**SUPpressor (sup-36) in Caenorhabditis elegans**

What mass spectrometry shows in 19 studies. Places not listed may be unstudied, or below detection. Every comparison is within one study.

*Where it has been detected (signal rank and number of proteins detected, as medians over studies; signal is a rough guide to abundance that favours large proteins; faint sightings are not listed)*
  embryo [rank 590 of 1900 (1 study)]
  whole organism [rank 1300 of 4500 (5 studies, 880 to 2100)]
  whole body [rank 1400 of 4700 (5 studies, 600 to 3500)]
  larva [rank 1600 of 3300 (1 study)]
  whole animal [rank 1800 of 4100 (2 studies, 850 to 2700)]
  gonad [rank 1800 of 2700 (1 study)]

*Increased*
  whole L1 larvae of Caenorhabditis elegans (wild type N2); UV-B (60 mJ/cm2, 6 h) vs mock treatment: 1.7× (n=5)
  whole L1 larvae of Caenorhabditis elegans lin-52(n771) mutants; UV-B (60 mJ/cm2, 6 h) vs mock treatment: 1.9× (n=5)
  whole daf-2(e1370) mutant Caenorhabditis elegans larvae; L3 larvae (exiting dauer) vs dauer larvae: 4.1× (n=3)
  insoluble protein aggregates from Caenorhabditis elegans; day 6 vs day 0, wild type: 1.6× (n=3)
  soluble fraction of lysate from non-synchronized hsp-17 deletion Caenorhabditis elegans heated at 37 °C; added Sip1 vs no added chaperone: 1.5× (n=4)
  1-day-old adult Caenorhabditis elegans wild-type worms; cisplatin (300 ug/ml, 6 h) vs untreated: 1.4× (n=4)